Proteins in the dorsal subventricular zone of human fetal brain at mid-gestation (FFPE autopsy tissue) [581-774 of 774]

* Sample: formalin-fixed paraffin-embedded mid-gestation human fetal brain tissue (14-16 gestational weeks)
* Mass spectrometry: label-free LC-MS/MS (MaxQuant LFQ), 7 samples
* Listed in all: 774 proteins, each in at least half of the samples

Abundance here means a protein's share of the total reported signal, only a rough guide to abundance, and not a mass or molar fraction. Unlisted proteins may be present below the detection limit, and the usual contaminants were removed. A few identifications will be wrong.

| rank | symbol | name | amount (ppm) |
| --- | --- | --- | --- |
| 581 | C12orf57 | Protein C10 | 48 |
| 582 | CS | Citrate synthase, mitochondrial | 48 |
| 583 | SHTN1 | Shootin-1 | 48 |
| 584 | PLIN3 | Perilipin-3 | 48 |
| 585 | DR1 | Protein Dr1 | 47 |
| 586 | CCAR2 | Cell cycle and apoptosis regulator protein 2 | 47 |
| 587 | VAPB | Vesicle-associated membrane protein-associated protein B/C | 47 |
| 588 | NEO1 | Neogenin | 47 |
| 589 | CAPG | Macrophage-capping protein | 47 |
| 590 | HSPH1 | Heat shock protein 105 kDa | 47 |
| 591 | CAPN1 | Calpain-1 catalytic subunit | 47 |
| 592 | EIF5 | Eukaryotic translation initiation factor 5 | 47 |
| 593 | WASF1 | Actin-binding protein WASF1 | 47 |
| 594 | PPP3CB | Serine/threonine-protein phosphatase 2B catalytic subunit beta isoform | 47 |
| 595 | GALK1 | Galactokinase | 44 |
| 596 | GSN | Gelsolin | 44 |
| 597 | SAFB | Scaffold attachment factor B1 | 44 |
| 598 | GRB2 | Growth factor receptor-bound protein 2 | 44 |
| 599 | SYNM | Synemin | 44 |
| 600 | ACO2 | Aconitate hydratase, mitochondrial | 44 |
| 601 | YBX1 | Y-box-binding protein 1 | 44 |
| 602 | PPP3CA | Protein phosphatase 3 catalytic subunit alpha | 44 |
| 603 | LEMD2 | LEM domain-containing protein 2 | 44 |
| 604 | NUDT5 | ADP-sugar pyrophosphatase | 44 |
| 605 | FUS | RNA-binding protein FUS | 44 |
| 606 | PRKAR2B | cAMP-dependent protein kinase type II-beta regulatory subunit | 44 |
| 607 | KIF5C | Kinesin heavy chain isoform 5C | 44 |
| 608 | DNAJC9 | DnaJ homolog subfamily C member 9 | 43 |
| 609 | SF3B2 | Splicing factor 3B subunit 2 | 43 |
| 610 | PFKM | ATP-dependent 6-phosphofructokinase, muscle type | 43 |
| 611 | PSMD2 | 26S proteasome non-ATPase regulatory subunit 2 | 43 |
| 612 | UBE2K | Ubiquitin-conjugating enzyme E2 K | 43 |
| 613 | PCSK1N | ProSAAS | 42 |
| 614 | FTH1 | Ferritin heavy chain | 42 |
| 615 | ITIH2 | Inter-alpha-trypsin inhibitor heavy chain H2 | 42 |
| 616 | PRPSAP2 | Phosphoribosyl pyrophosphate synthase-associated protein 2 | 42 |
| 617 | CLNS1A | Methylosome subunit pICln | 42 |
| 618 | NRCAM | Neuronal cell adhesion molecule | 41 |
| 619 | PSMC6 | 26S proteasome regulatory subunit 10B | 41 |
| 620 | HCFC1 | Host cell factor 1 | 41 |
| 621 | ATP6V1G2 | V-type proton ATPase subunit G 2 | 40 |
| 622 | CACNA2D1 | Voltage-dependent calcium channel subunit alpha-2/delta-1 | 40 |
| 623 | GRHPR | Glyoxylate reductase/hydroxypyruvate reductase | 40 |
| 624 | DUT | Deoxyuridine 5'-triphosphate nucleotidohydrolase, mitochondrial | 40 |
| 625 | ACTR3 | Actin-related protein 3 | 40 |
| 626 | PTPRF | Receptor-type tyrosine-protein phosphatase F | 39 |
| 627 | KBTBD11 | Kelch repeat and BTB domain-containing protein 11 | 39 |
| 628 | DPP3 | Dipeptidyl peptidase 3 | 39 |
| 629 | PFDN6 | Prefoldin subunit 6 | 39 |
| 630 | RNASEH2C | Ribonuclease H2 subunit C | 39 |
| 631 | RPS12 | Small ribosomal subunit protein eS12 | 39 |
| 632 | HDGF | Hepatoma-derived growth factor | 38 |
| 633 | TXNDC17 | Thioredoxin domain-containing protein 17 | 38 |
| 634 | CBX1 | Chromobox protein homolog 1 | 38 |
| 635 | IQGAP1 | Ras GTPase-activating-like protein IQGAP1 | 38 |
| 636 | ETFB | Electron transfer flavoprotein subunit beta | 38 |
| 637 | SRC | Proto-oncogene tyrosine-protein kinase Src | 37 |
| 638 | TRAPPC3 | Trafficking protein particle complex subunit 3 | 37 |
| 639 | FLNB | Filamin-B | 37 |
| 640 | EDF1 | Endothelial differentiation-related factor 1 | 36 |
| 641 | HK1 | Hexokinase-1 | 36 |
| 642 | AARS1 | Alanine--tRNA ligase, cytoplasmic | 36 |
| 643 | DHX15 | ATP-dependent RNA helicase DHX15 | 36 |
| 644 | YKT6 | Synaptobrevin homolog YKT6 | 36 |
| 645 | IDH1 | Isocitrate dehydrogenase [NADP] cytoplasmic | 36 |
| 646 | SNX12 | Sorting nexin-12 | 36 |
| 647 | PPAT | Amidophosphoribosyltransferase | 36 |
| 648 | DEK | Protein DEK | 36 |
| 649 | PRKDC | DNA-dependent protein kinase catalytic subunit | 36 |
| 650 | ANXA1 | Annexin A1 | 36 |
| 651 | RAB3A | Ras-related protein Rab-3A | 36 |
| 652 | SEZ6 | Seizure protein 6 homolog | 35 |
| 653 | PSMA7/PSMA8 | Proteasome subunit alpha type-7 | 35 |
| 654 | CASK | Peripheral plasma membrane protein CASK | 35 |
| 655 | UBE2M | NEDD8-conjugating enzyme Ubc12 | 35 |
| 656 | STX1B | Syntaxin-1B | 35 |
| 657 | FGG | Fibrinogen gamma chain | 35 |
| 658 | USP10 | Ubiquitin carboxyl-terminal hydrolase 10 | 35 |
| 659 | BSG | Basigin | 34 |
| 660 | NEFL | Neurofilament light polypeptide | 33 |
| 661 | GPX1 | Glutathione peroxidase 1 | 33 |
| 662 | SERBP1 | SERPINE1 mRNA-binding protein 1 | 33 |
| 663 | SHPK | Sedoheptulokinase | 33 |
| 664 | MT-CO2 | Cytochrome c oxidase subunit 2 | 33 |
| 665 | PPP1CC | Serine/threonine-protein phosphatase PP1-gamma catalytic subunit | 32 |
| 666 | PLEC | Plectin | 32 |
| 667 | MARCKS | Myristoylated alanine-rich C-kinase substrate | 32 |
| 668 | PAFAH1B1 | Platelet-activating factor acetylhydrolase IB subunit beta | 32 |
| 669 | SF1 | Splicing factor 1 | 32 |
| 670 | PDCD6IP | Programmed cell death 6-interacting protein | 32 |
| 671 | HYOU1 | Hypoxia up-regulated protein 1 | 32 |
| 672 | AKAP12 | A-kinase anchor protein 12 | 32 |
| 673 | MCM6 | DNA replication licensing factor MCM6 | 31 |
| 674 | OGA | Protein O-GlcNAcase | 31 |
| 675 | EIF3A | Eukaryotic translation initiation factor 3 subunit A | 30 |
| 676 | ATP6V1D | V-type proton ATPase subunit D | 30 |
| 677 | DDX6 | Probable ATP-dependent RNA helicase DDX6 | 30 |
| 678 | MYO5A | Unconventional myosin-Va | 30 |
| 679 | SSBP1 | Single-stranded DNA-binding protein, mitochondrial | 30 |
| 680 | LARP1 | La-related protein 1 | 30 |
| 681 | RPL4 | Large ribosomal subunit protein uL4 | 30 |
| 682 | RPL29 | Large ribosomal subunit protein eL29 | 29 |
| 683 | P4HB | Protein disulfide-isomerase | 29 |
| 684 | EFNB1 | Ephrin-B1 | 29 |
| 685 | GNL1 | Guanine nucleotide-binding protein-like 1 | 29 |
| 686 | ARPC3 | Actin-related protein 2/3 complex subunit 3 | 29 |
| 687 | EIF2S1 | Eukaryotic translation initiation factor 2 subunit 1 | 29 |
| 688 | EXOSC4 | Exosome complex component RRP41 | 28 |
| 689 | GIT1 | ARF GTPase-activating protein GIT1 | 28 |
| 690 | TARDBP | TAR DNA-binding protein 43 | 28 |
| 691 | SMARCA5 | SWI/SNF-related matrix-associated actin-dependent regulator of chromatin subfamily A member 5 | 28 |
| 692 | QKI | KH domain-containing RNA-binding protein QKI | 28 |
| 693 | SORD | Sorbitol dehydrogenase | 27 |
| 694 | GET3 | ATPase GET3 | 27 |
| 695 | NUDT1 | Oxidized purine nucleoside triphosphate hydrolase | 27 |
| 696 | CELSR3 | Cadherin EGF LAG seven-pass G-type receptor 3 | 27 |
| 697 | DDX5 | Probable ATP-dependent RNA helicase DDX5 | 27 |
| 698 | MRI1 | Methylthioribose-1-phosphate isomerase | 27 |
| 699 | XPNPEP1 | Xaa-Pro aminopeptidase 1 | 27 |
| 700 | DIABLO | Diablo IAP-binding mitochondrial protein | 26 |
| 701 | EFTUD2 | 116 kDa U5 small nuclear ribonucleoprotein component | 26 |
| 702 | TP53BP1 | TP53-binding protein 1 | 26 |
| 703 | EIF3F | Eukaryotic translation initiation factor 3 subunit F | 26 |
| 704 | PRKAR2A | cAMP-dependent protein kinase type II-alpha regulatory subunit | 26 |
| 705 | SELENBP1 | Methanethiol oxidase | 25 |
| 706 | HDHD2 | Haloacid dehalogenase-like hydrolase domain-containing protein 2 | 25 |
| 707 | G3BP1 | Ras GTPase-activating protein-binding protein 1 | 25 |
| 708 | BLVRA | Biliverdin reductase A | 25 |
| 709 | AGRN | Agrin | 25 |
| 710 | LGALS3 | Galectin-3 | 25 |
| 711 | CPSF7 | Cleavage and polyadenylation specificity factor subunit 7 | 24 |
| 712 | ETF1 | Eukaryotic peptide chain release factor subunit 1 | 24 |
| 713 | NDUFS3 | NADH dehydrogenase [ubiquinone] iron-sulfur protein 3, mitochondrial | 24 |
| 714 | RBM14 | RNA-binding protein 14 | 24 |
| 715 | ATP6V0A1 | V-type proton ATPase 116 kDa subunit a 1 | 24 |
| 716 | IGFBP2 | Insulin-like growth factor-binding protein 2 | 24 |
| 717 | SNAP91 | Clathrin coat assembly protein AP180 | 24 |
| 718 | SERPINB6 | Serpin B6 | 23 |
| 719 | FLOT1 | Flotillin-1 | 23 |
| 720 | CAMSAP3 | Calmodulin-regulated spectrin-associated protein 3 | 23 |
| 721 | PSMB2 | Proteasome subunit beta type-2 | 22 |
| 722 | TUFM | Elongation factor Tu, mitochondrial | 22 |
| 723 | ITIH1 | Inter-alpha-trypsin inhibitor heavy chain H1 | 22 |
| 724 | KIF21A | Kinesin-like protein KIF21A | 22 |
| 725 | HNRNPL | Heterogeneous nuclear ribonucleoprotein L | 21 |
| 726 | RAB5A | Ras-related protein Rab-5A | 21 |
| 727 | RPRD1B | Regulation of nuclear pre-mRNA domain-containing protein 1B | 21 |
| 728 | ATP2A2 | Sarcoplasmic/endoplasmic reticulum calcium ATPase 2 | 20 |
| 729 | PKIA | cAMP-dependent protein kinase inhibitor alpha | 20 |
| 730 | SRGAP2/SRGAP2B/SRGAP2C | SLIT-ROBO Rho GTPase-activating protein 2 | 20 |
| 731 | ESD | S-formylglutathione hydrolase | 20 |
| 732 | CAP1 | Adenylyl cyclase-associated protein 1 | 20 |
| 733 | CLASP2 | CLIP-associating protein 2 | 20 |
| 734 | NRBP1 | Nuclear receptor-binding protein | 19 |
| 735 | RPL18A | Large ribosomal subunit protein eL20 | 19 |
| 736 | GAA | Lysosomal alpha-glucosidase | 19 |
| 737 | ADSS2 | Adenylosuccinate synthetase isozyme 2 | 19 |
| 738 | ADRA2A | Alpha-2A adrenergic receptor | 19 |
| 739 | NDRG1 | Protein NDRG1 | 19 |
| 740 | ILKAP | Integrin-linked kinase-associated serine/threonine phosphatase 2C | 19 |
| 741 | SMU1 | WD40 repeat-containing protein SMU1 | 18 |
| 742 | CMPK1 | UMP-CMP kinase | 18 |
| 743 | TLN1 | Talin-1 | 18 |
| 744 | NTM | Neurotrimin | 17 |
| 745 | LMNA | Prelamin-A/C | 17 |
| 746 | VGF | Neurosecretory protein VGF | 17 |
| 747 | EXOSC6 | Exosome complex component MTR3 | 16 |
| 748 | G6PD | Glucose-6-phosphate 1-dehydrogenase | 16 |
| 749 | SPIN1 | Spindlin-1 | 16 |
| 750 | BRSK1 | Serine/threonine-protein kinase BRSK1 | 16 |
| 751 | COPS8 | COP9 signalosome complex subunit 8 | 16 |
| 752 | RANBP3 | Ran-binding protein 3 | 16 |
| 753 | CKAP4 | Cytoskeleton-associated protein 4 | 15 |
| 754 | GPHN | Gephyrin | 15 |
| 755 | BZW2 | eIF5-mimic protein 1 | 15 |
| 756 | COMT | Catechol O-methyltransferase | 15 |
| 757 | DNAJB2 | DnaJ homolog subfamily B member 2 | 14 |
| 758 | EIF1AX/EIF1AY | Eukaryotic translation initiation factor 1A, X-chromosomal | 14 |
| 759 | RELCH | RAB11-binding protein RELCH | 14 |
| 760 | TKFC | Triokinase/FMN cyclase | 14 |
| 761 | EFNB3 | Ephrin-B3 | 14 |
| 762 | MPG | DNA-3-methyladenine glycosylase | 14 |
| 763 | COL6A1 | Collagen alpha-1(VI) chain | 14 |
| 764 | BCAN | Brevican core protein | 13 |
| 765 | EIF3C/EIF3CL | Eukaryotic translation initiation factor 3 subunit C | 13 |
| 766 | C19orf25 | UPF0449 protein C19orf25 | 13 |
| 767 | ZNF428 | Zinc finger protein 428 | 12 |
| 768 | NDUFA13 | NADH dehydrogenase [ubiquinone] 1 alpha subcomplex subunit 13 | 11 |
| 769 | MAP6 | Microtubule-associated protein 6 | 11 |
| 770 | NCDN | Neurochondrin | 9.7 |
| 771 | PLG | Plasminogen | 9.2 |
| 772 | CNP | 2',3'-cyclic-nucleotide 3'-phosphodiesterase | 7 |
| 773 | MYH9 | Myosin-9 | 5.4 |
| 774 | COL6A3 | Collagen alpha-3(VI) chain | 5.1 |